Equus caballus B2M (Beta-2-microglobulin)

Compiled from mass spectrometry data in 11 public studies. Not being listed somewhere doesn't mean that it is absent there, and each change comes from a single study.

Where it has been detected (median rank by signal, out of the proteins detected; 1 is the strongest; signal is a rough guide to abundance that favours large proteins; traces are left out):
• conceptus [rank 40 of 730 (1 study)]
• seminal plasma [rank 89 of 550 (1 study)]
• left atrium [rank 620 of 3100 (3 studies, 510 to 880)]
• common digital extensor tendon [rank 760 of 3800 (1 study)]
• synovial fluid [rank 270 of 420 (2 studies, 97 to 440)]
• right atrium [rank 840 of 3900 (2 studies, 560 to 1100)]
• right ventricle [rank 960 of 4600 (1 study)]
• left ventricle [rank 880 of 3600 (2 studies, 770 to 990)]
• superficial digital flexor tendon [rank 1100 of 4600 (1 study)]
• deep digital flexor tendon [rank 1000 of 3900 (1 study)]
• myofibroblasts [rank 2000 of 3200 (1 study)]

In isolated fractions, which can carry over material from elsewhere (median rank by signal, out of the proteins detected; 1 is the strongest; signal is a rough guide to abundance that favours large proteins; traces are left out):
• uterine fluid, extracellular vesicles [rank 84 of 950 (1 study)]
• blood plasma, depleted of abundant proteins [rank 200 of 930 (1 study)]